Title: Rattus norvegicus Echdc1 (Ethylmalonyl-CoA decarboxylase) [Q6AYG5]

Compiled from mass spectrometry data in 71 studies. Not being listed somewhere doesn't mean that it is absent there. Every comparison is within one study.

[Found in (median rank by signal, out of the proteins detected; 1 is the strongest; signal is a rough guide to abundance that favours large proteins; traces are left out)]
cerebellar white matter  no. 610 of 4900 (1 study)
INS-1E cells  no. 690 of 6300 (2 studies, 500 to 880)
cultured neuronal cells  no. 720 of 6300 (1 study)
NR8383 cells  no. 560 of 3700 (2 studies, 520 to 600)
cerebellum molecular layer  no. 720 of 5100 (1 study)
INS-1 832/13 cells  no. 730 of 3200 (1 study)
trigeminal ganglion  no. 950 of 4800 (1 study)
medial prefrontal cortex  no. 1000 of 4500 (1 study)
lateral septum  no. 980 of 3800 (1 study)
oligodendrocyte precursor cells  no. 960 of 3400 (1 study)
NR8383 macrophages  no. 640 of 1300 (1 study)
spinal cord  no. 1400 of 5500 (4 studies, 500 to 2600)
lung  no. 1300 of 5100 (3 studies, 940 to 1700)
cerebral cortex  no. 1200 of 3900 (1 study)
INS-1 cells  no. 1400 of 5000 (1 study)
kidney  no. 1500 of 5100 (5 studies, 960 to 2000)
kidney tubules  no. 1600 of 5900 (1 study)
thymus  no. 1300 of 3800 (1 study)
PC12 cells  no. 1300 of 3600 (3 studies, 300 to 1400)
medial amygdala  no. 1600 of 4500 (1 study)
frontal cortex  no. 1800 of 5800 (2 studies, 1500 to 2000)
hippocampus  no. 1700 of 4800 (7 studies, 500 to 2900)
brain  no. 1400 of 3300 (5 studies, 1000 to 2200)
glomerulus  no. 1900 of 6200 (1 study)
testis  no. 1400 of 3000 (4 studies, 1100 to 2100)
nucleus accumbens  no. 2000 of 5900 (2 studies, 1300 to 2700)
neurointermediate lobe of pituitary  no. 2300 of 7400 (2 studies, 2000 to 2500)
skeletal muscle  no. 1600 of 3400 (1 study)
liver  no. 1700 of 3500 (10 studies, middle half 1200 to 2000)
Sertoli cells  no. 2000 of 4400 (1 study)
spermatocytes  no. 2000 of 4300 (1 study)
primary hepatocytes  no. 1500 of 2200 (1 study)
cortical neurons  no. 2200 of 4700 (1 study)
neocortex  no. 1900 of 3300 (1 study)
spermatids  no. 2300 of 4200 (1 study)
RCS cells  no. 2200 of 3400 (1 study)
heart left ventricle  no. 2300 of 3600 (2 studies)
heart  no. 3000 of 5500 (4 studies, 2300 to 3600)
atrial cardiomyocytes  no. 2700 of 4400 (1 study)
cardiomyocytes  no. 3000 of 5500 (1 study)
submandibular gland  no. 2900 of 4700 (1 study)
left ventricle  no. 3400 of 5400 (1 study)
right ventricle  no. 3400 of 5300 (1 study)
right atrium  no. 3600 of 5700 (1 study)
primitive heart tube  no. 4100 of 7100 (1 study)
heart primordium  no. 4100 of 7200 (1 study)
bone marrow mesenchymal stromal cells  no. 4200 of 7300 (1 study)

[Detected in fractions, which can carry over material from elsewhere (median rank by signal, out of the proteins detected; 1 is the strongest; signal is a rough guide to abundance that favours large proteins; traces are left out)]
INS-1E cells, cytoplasm  no. 490 of 6800 (1 study)
PC12 cells, culture medium  no. 490 of 1900 (1 study)
frontal cortex, synaptosomes  no. 1700 of 6700 (1 study)

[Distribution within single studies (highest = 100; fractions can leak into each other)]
brain 100, liver 89, testis 56, lung 51, down to spleen 31
fractions of INS-1E cells: cytoplasm 100, whole 36, membranes 7, nucleus 4

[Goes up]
doxorubicin vs saline — hearts of young Sprague-Dawley rats, males and females pooled — 1.7-fold (n=6)
3 days of differentiation vs undifferentiated myoblasts — membrane-enriched fraction of rat L6 myoblast cell line differentiated into myotubes — 1.5-fold (n=3)
7-day myotubes vs undifferentiated myoblasts — membrane-enriched fraction of rat L6 myoblast cell line differentiated into myotubes — 1.8-fold (n=3)
Tbx18 transduction vs GFP transduction — neonatal rat ventricular myocytes in culture — 1.6-fold (n=5)

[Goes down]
angiotumoroid (tumor cells plus microvascular fragments) vs tumor cell spheroid — angiotumoroids of primary rat breast tumor cells co-cultured with adipose-derived microvascular fragments in low-attachment culture vs spheroids of primary rat breast tumor cells grown in low-attachment culture — 1.7-fold (n=4)
ZSF1 obese HFpEF vs WKY control — liver of rats — 1.7-fold (n=5)

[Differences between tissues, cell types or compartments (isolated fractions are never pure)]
cytoplasm vs total lysate — Rattus norvegicus INS-1E cells — 2-fold higher (n=3)
membrane fraction vs total lysate — Rattus norvegicus INS-1E cells — 6.4-fold lower (n=3)
nucleus vs total lysate — Rattus norvegicus INS-1E cells — 9-fold lower (n=3)